## Rattus norvegicus Msh2, DNA mismatch repair protein Msh2 [B1WBQ7]

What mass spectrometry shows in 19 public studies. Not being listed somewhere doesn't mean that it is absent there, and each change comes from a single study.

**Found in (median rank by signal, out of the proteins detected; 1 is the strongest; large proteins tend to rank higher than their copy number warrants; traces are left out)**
- thymus  no. 420 of 3800 (1 study)
- heart primordium  no. 650 of 7200 (1 study)
- primitive heart tube  no. 1100 of 7100 (1 study)
- R28 cells  no. 890 of 4200 (1 study)
- INS-1 832/13 cells  no. 780 of 3200 (1 study)
- RCS cells  no. 1000 of 3400 (1 study)
- INS-1 cells  no. 1300 of 5000 (1 study)
- INS-1E cells  no. 1500 of 6300 (2 studies, 730 to 2200)
- astrocytes  no. 1200 of 3700 (1 study)
- spleen  no. 1800 of 2600 (1 study)
- Sertoli cells  no. 2400 of 4400 (1 study)
- spermatocytes  no. 2500 of 4300 (1 study)
- spermatids  no. 2600 of 4200 (1 study)
- testis  no. 2600 of 4200 (2 studies, 2000 to 3200)
- cardiomyocytes  no. 3200 of 5500 (1 study)
- neurointermediate lobe of pituitary  no. 4100 of 7400 (2 studies, 3500 to 4600)
- hippocampus  no. 5800 of 8500 (2 studies, 5500 to 6000)

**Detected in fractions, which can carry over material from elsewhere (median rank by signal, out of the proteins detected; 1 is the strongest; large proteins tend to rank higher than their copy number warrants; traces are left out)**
- INS-1E cells, membranes  no. 1400 of 9300 (1 study)
- L6 myoblasts, membranes  no. 1500 of 6200 (1 study)

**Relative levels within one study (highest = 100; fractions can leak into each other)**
- fractions of INS-1E cells: membranes 100, whole 63, cytoplasm 51, nucleus 27

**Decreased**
- angiotumoroid (tumor cells plus microvascular fragments) vs tumor cell spheroid [angiotumoroids of primary rat breast tumor cells co-cultured with adipose-derived microvascular fragments in low-attachment culture vs spheroids of primary rat breast tumor cells grown in low-attachment culture]: quantified only in Tumor spheroid (n=4)

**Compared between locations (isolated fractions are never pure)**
- cytoplasm vs total lysate [Rattus norvegicus INS-1E cells]: 1.6-fold lower (n=3)
- nucleus vs total lysate [Rattus norvegicus INS-1E cells]: 2.4-fold lower (n=3)